## Gamt – Guanidinoacetate N-methyltransferase in Mus musculus

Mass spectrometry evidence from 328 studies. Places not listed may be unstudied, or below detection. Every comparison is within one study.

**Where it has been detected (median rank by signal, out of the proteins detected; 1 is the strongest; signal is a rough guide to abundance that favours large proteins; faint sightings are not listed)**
pancreas — no. 290 of 2700 (5 studies, 190 to 510)
pancreatic epithelial cells — no. 530 of 5400 (1 study)
orthotopic ovarian tumor — no. 260 of 930 (1 study)
testis — no. 650 of 5500 (8 studies, middle half 320 to 910)
spinal cord stem cell cultures — no. 830 of 7700 (1 study)
tibialis anterior muscle — no. 530 of 3000 (1 study)
liver — no. 780 of 4800 (91 studies, middle half 610 to 1000)
NCU10K cells — no. 790 of 3600 (1 study)
quadriceps muscle — no. 940 of 4700 (2 studies, 250 to 1600)
C2C12 myotubes — no. 850 of 3700 (4 studies, 530 to 1300)
primary myoblasts — no. 1100 of 6000 (1 study)
visceral adipose tissue — no. 1300 of 6300 (2 studies, 1100 to 1500)
sciatic nerve — no. 1200 of 5500 (6 studies, 430 to 1700)
gonadal white adipocytes — no. 1500 of 7600 (1 study)
subcutaneous adipose tissue — no. 1300 of 6200 (2 studies, 920 to 1700)
C2C12 cells — no. 1300 of 6100 (2 studies, 1100 to 1600)
rectus femoris muscle — no. 950 of 2700 (1 study)
lens fiber cells — no. 920 of 2300 (1 study)
primary hepatocytes — no. 1400 of 4900 (2 studies, 1200 to 1500)
skeletal muscle — no. 1200 of 3700 (9 studies, middle half 1100 to 1600)
neuroblastoma tumor — no. 1900 of 8200 (2 studies, 1600 to 2100)
astrocytes — no. 1700 of 6800 (2 studies, 340 to 3100)
hepatocytes — no. 1300 of 3900 (5 studies, 470 to 2800)
dorsal root ganglion — no. 1900 of 7900 (3 studies, 1500 to 2900)
ovary — no. 1800 of 6900 (2 studies, 1700 to 1900)
epididymal white adipose tissue — no. 1500 of 4800 (5 studies, 1100 to 1700)
C2C12 myoblasts — no. 920 of 1700 (1 study)
corpus callosum — no. 1700 of 5100 (2 studies, 1000 to 2300)
sperm — no. 1700 of 4600 (2 studies, 1300 to 2100)
gonadal adipose tissue — no. 2000 of 6400 (1 study)
bone marrow-derived macrophages — no. 2100 of 6200 (7 studies, 1500 to 4200)
iKras PDAC cells — no. 1900 of 5100 (1 study)
adipose tissue — no. 2200 of 6500 (1 study)
striatum — no. 2100 of 6100 (4 studies, 1300 to 5500)
lung fibroblasts — no. 2300 of 7100 (1 study)
Hoxb8-derived macrophages — no. 2000 of 5100 (2 studies, 1200 to 2900)
peripheral nerve — no. 1500 of 2900 (1 study)
back skin — no. 1700 of 3600 (1 study)
brainstem — no. 2000 of 5000 (2 studies, 1800 to 2300)
hypothalamus — no. 2300 of 6200 (6 studies, 1500 to 3500)
kidney — no. 2100 of 5100 (19 studies, middle half 1600 to 2600)
forepaw — no. 1700 of 3500 (1 study)
lens — no. 1600 of 3100 (2 studies, 1100 to 2200)
spinal cord — no. 2200 of 5400 (2 studies, 1900 to 2400)
nucleus accumbens — no. 2200 of 5400 (1 study)
calvarial osteoblasts — no. 2100 of 4800 (1 study)
cardiac outflow tract — no. 2400 of 6200 (1 study)
cerebellum — no. 2500 of 6600 (5 studies, 1700 to 4400)
cortex — no. 2300 of 5400 (2 studies, 2100 to 2500)
aorta — no. 2200 of 4600 (2 studies, 1500 to 2900)
gastrocnemius muscle — no. 2000 of 4100 (3 studies, 190 to 2200)
stomach — no. 2900 of 8000 (2 studies, 2000 to 3800)
diaphragm — no. 2600 of 6100 (1 study)
hippocampus — no. 2500 of 5800 (17 studies, middle half 2100 to 3000)
muscle — no. 2000 of 3500 (2 studies, 1900 to 2000)
BV-2 cells — no. 3000 of 8100 (1 study)
reprogrammed hepatocytes — no. 2100 of 3800 (1 study)
subcutaneous white adipose tissue — no. 2600 of 6100 (3 studies, 1400 to 2700)
hippocampal neurons — no. 2900 of 7300 (2 studies, 2600 to 3100)
brain — no. 2600 of 5800 (25 studies, middle half 1900 to 3100)
pericytes — no. 2400 of 5000 (1 study)
muscle stem cells — no. 2600 of 5900 (2 studies, 2200 to 3000)
full-grown oocytes — no. 2100 of 3800 (2 studies, 1900 to 2300)
granulosa cells — no. 1900 of 3200 (1 study)
cerebral cortex — no. 2900 of 6600 (9 studies, middle half 2200 to 3700)
cancer-associated fibroblasts — no. 2600 of 5500 (1 study)
microglia — no. 2800 of 6300 (7 studies, 1100 to 4900)
pancreatic islets — no. 2700 of 5500 (3 studies, 1700 to 4100)
AML12 cells — no. 2800 of 5800 (2 studies, 2500 to 3100)
soleus muscle — no. 2500 of 4800 (3 studies, 980 to 3200)
macrophages — no. 2700 of 5500 (2 studies, 2100 to 3300)
preosteoclasts — no. 2800 of 5600 (1 study)
intestine — no. 3300 of 7800 (2 studies, 2600 to 4100)
spinal cord neural stem cells — no. 2800 of 5400 (1 study)
round spermatids — no. 3000 of 6100 (2 studies, 1700 to 4300)
RAW264.7 cells — no. 2900 of 5500 (2 studies, 2700 to 3200)
spermatogonia — no. 3400 of 7300 (1 study)
MutuDC cells — no. 3200 of 6400 (1 study)
mini-oocytes — no. 3100 of 6000 (1 study)
bEnd.3 cells — no. 3000 of 5300 (2 studies, 2500 to 3400)
skin fibroblasts — no. 3000 of 5400 (1 study)
spermatocytes — no. 3500 of 7000 (1 study)
embryonic fibroblasts — no. 3000 of 5000 (9 studies, middle half 2600 to 3400)
nucleus pulposus — no. 2800 of 4300 (1 study)
peritoneal macrophages — no. 3500 of 6800 (1 study)
NIH-3T3 cells — no. 2900 of 4600 (4 studies, 2100 to 3700)
neural stem cells — no. 3500 of 6500 (2 studies, 1100 to 5800)
cortical cultures (Mus musculus with Human alphaherpesvirus 1) — no. 2800 of 4100 (1 study)
lung — no. 3900 of 7900 (7 studies, 2000 to 6700)
heart — no. 3500 of 6200 (4 studies, 3100 to 4000)
cultured microglia — no. 3700 of 7000 (1 study)
brown adipose tissue — no. 3400 of 6100 (3 studies, 3100 to 4000)
IMG microglial cells — no. 4000 of 8100 (1 study)
Hepa 1-6 cells — no. 3500 of 6100 (2 studies, 1700 to 5200)
kidney tubules — no. 3500 of 6100 (2 studies, 3100 to 3900)
pancreatic cancer cells — no. 3800 of 7100 (1 study)
prefrontal cortex — no. 3700 of 6300 (2 studies, 3300 to 4100)
glomerulus — no. 4000 of 7400 (2 studies, 3000 to 5000)
embryo head — no. 4000 of 7400 (1 study)
forebrain — no. 4100 of 7600 (1 study)
thalamus — no. 4500 of 8800 (1 study)
Neuro-2a cells — no. 4100 of 7200 (2 studies, 3300 to 5000)
brain endothelial cells — no. 3900 of 6400 (2 studies, 3500 to 4300)
retina — no. 4100 of 6800 (2 studies, 3500 to 4700)
neural progenitor cells — no. 4000 of 6300 (1 study)
B16-F10 cells — no. 4300 of 7400 (1 study)
primary neurons — no. 4900 of 9200 (1 study)
spinal cord macrophages — no. 4800 of 8400 (1 study)
spleen — no. 4800 of 8200 (6 studies, 4100 to 5800)
fibroblasts — no. 4700 of 7900 (1 study)
liver sinusoidal endothelial cells — no. 4300 of 6500 (1 study)
CD8+ T cells — no. 4700 of 7700 (1 study)
cortical neurons — no. 4900 of 7700 (2 studies, 3900 to 5900)
bone marrow inflammatory monocytes — no. 4600 of 6700 (1 study)
thoracic aorta — no. 5200 of 7900 (1 study)
kidney glomerulus — no. 5500 of 8800 (1 study)
podocytes — no. 5100 of 7400 (1 study)
colon — no. 6100 of 8800 (1 study)
glomeruli — no. 6800 of 9700 (1 study)

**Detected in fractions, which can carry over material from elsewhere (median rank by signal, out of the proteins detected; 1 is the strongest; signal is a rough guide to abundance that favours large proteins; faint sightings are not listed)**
liver, nuclear extract — no. 530 of 6500 (1 study)
liver, cytoplasm — no. 560 of 6600 (1 study)
C2C12 cells, cytoplasm — no. 820 of 6900 (1 study)
liver, membranes — no. 880 of 3500 (1 study)
gonadal white adipocytes, culture medium — no. 1600 of 6900 (1 study)
kidney, nuclear extract — no. 1800 of 7200 (1 study)
brain microvessels, microvascular fragments — no. 2600 of 9100 (1 study)

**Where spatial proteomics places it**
cytoplasm (UniProt gives cell projection and microvillus) — liver

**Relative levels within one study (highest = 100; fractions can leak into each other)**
liver 100, kidney 30, brain 25
liver 100, gonadal adipose tissue 58, kidney 48, skeletal muscle 44, down to large intestine 11
sciatic nerve 100, dorsal root ganglion 53, dorsal spinal cord 38, paw skin 11

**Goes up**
C2C12 mouse myoblast cells | Zbed6 knockout vs wild type | 1.7×
kidney of C57BL/6J mice | 4 weeks vs 1 week of age | 2.1× (n=10)
whole lenses of postnatal day 1 C57BL/6J mice vs whole lenses of embryonic day 15.5 C57BL/6J mice | postnatal day 1 vs embryonic day 15.5, wild type | 2.4× (n=3)
liver of male C57BL/6 mice | NPLC0393 vs no NPLC0393, both with CCl4 | 1.4× (n=3)
oocytes isolated from mouse ovaries | postnatal day 5 vs day 2 | 2.4× (n=6)
sorted male germ cells from mouse testis | round spermatids vs late diplotene spermatocytes | 3.2× (n=3)
back skin of adult mice | anti-IL-17RA antibody vs vehicle gel, both with imiquimod | 1.9× (n=6)
testes of adult mice | Mov10l1 conditional knockout vs littermate control | 1.6× (n=5)

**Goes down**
splenic follicular B cells from mice, sorted and activated in culture with anti-IgM and IL-4 for 24 h | Myc knockout vs control | 2× (n=3)
whole aorta of Srf-floxed mice treated with tamoxifen | smooth muscle Srf knockout vs Cre-negative control | 2.5× (n=6)
C2C12 mouse myotubes | sorafenib vs DMSO | 2× (n=3)
mouse embryonic stem cells (E14TG2a) differentiated towards epiblast-like cells | 72 h of epiblast-like cell induction vs untreated | 1.6× (n=4)
mouse EPP2 pancreatic cancer cells with doxycycline-induced Cas9 | Elp3 knockout vs control, both with 50 nM rapamycin | 2.1× (n=5)
immortalized adult-derived mouse microglial (IMG) cells | LPS (24 h) vs untreated, in wild type cells | 1.7× (n=3)
immortalized adult-derived mouse microglial (IMG) cells | LPS (24 h) vs untreated, in Kdm5b knockout cells | 1.6× (n=3)
intestinal epithelial cells isolated from the colon of mice | wild-type Citrobacter rodentium infection vs uninfected | 2.3× (n=2)
kidney of adult mice | unilateral ureteral obstruction vs sham operation | quantified only in Sham (n=5)
kidney of adult male C57BL/6 mice | sepsis-associated acute kidney injury vs sepsis without kidney injury, both 24 h after LPS | 1.8× (n=6)
whole lenses of postnatal day 1 C57BL/6J mice | K6W-Ub transgenic vs wild type, at postnatal day 1 | 1.5× (n=3)
liver of BALB/c nude mice | SEKI melanoma xenograft cachexia vs tumour-free controls, females | 1.3× (n=2)
livers of adult female mice after 24 h fasting | hepatocyte Tsc1 knockout vs wild type | 1.3× (n=4)
livers of adult female mice after 24 h fasting | hepatocyte Tsc1 knockout with RagA GTP vs wild type | 1.7× (n=4)
liver of mice | Suox knockout vs wild type | 3.4× (n=5)
liver of mice | liver-specific Lonp1 knockout vs wild type | 1.8× (n=3)
cytoplasmic fraction of livers from 3-month-old C57BL/6 mice | hepatocyte-specific Atg7 knockout vs control | 2.1×
cytoplasmic fraction of livers from 3-month-old C57BL/6 mice | hepatocyte Atg7 knockout with p62 S351A vs control | 1.9×
quiescent primary lung fibroblasts from mice, grown to confluence in culture | 450 mOsm/l medium vs 350 mOsm/l control, both at 37 °C | 1.4× (n=2)
oocyte-like cells (mini-oocytes) induced in culture from mouse embryonic stem cells vs fully grown oocytes collected from ovaries of mice | 4F mini-oocytes (day 21) vs in vivo fully grown oocytes | 2.2× (n=3)
mouse NIH/3T3 fibroblasts | cycloheximide vs control | 1.7× (n=4)
NIH3T3 mouse fibroblast stable clones expressing human Erk1 | Erk1 R84S vs wild-type Erk1, day 3 | 2.4× (n=3)
oocytes isolated from mouse ovaries | postnatal day 15 vs day 10 | 1.5× (n=6)
cultured NG2-positive pericytes from mouse skin | siRNA knockdown vs negative control siRNA | 6.4× (n=3)
primary hepatocytes isolated from liver of adult male C57BL/6NTac mice and 2D-cultured vs liver of adult male C57BL/6NTac mice | 24 h 2D culture of primary hepatocytes vs whole liver | 6.7× (n=8)
quadriceps muscle of young mice | voluntary wheel running vs sedentary, female mice at ZT16 | 1.8× (n=3)
back skin of adult mice | imiquimod with vehicle gel vs vehicle gel only | 1.9× (n=6)
subcutaneous white adipose tissue of male C57BL/6J mice | cold (5 °C) vs thermoneutral (30 °C), 3 weeks | 1.5× (n=5)

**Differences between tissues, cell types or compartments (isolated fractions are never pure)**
Mus musculus | isolated brain endothelial cells vs full brain tissue | 2.5× lower (n=4)
Mus musculus nuclear extract | kidney vs liver, ZT4 | 5.2× lower (n=3)
Mus musculus nuclear extract | kidney vs liver, ZT7 | 3.2× lower (n=3)
Mus musculus nuclear extract | kidney vs liver, ZT10 | 8.4× lower (n=3)
hepatocytes sorted by CD73 and E-cadherin from mouse liver | lobule layer 8 vs lobule layer 1 | 1.8× higher (n=5)
Mus musculus | liver vs brain | 4× higher (n=2)
Mus musculus nuclear extract | lung vs liver, ZT7 | 18× lower (n=3)
Mus musculus nuclear extract | lung vs liver, ZT10 | 47× lower (n=3)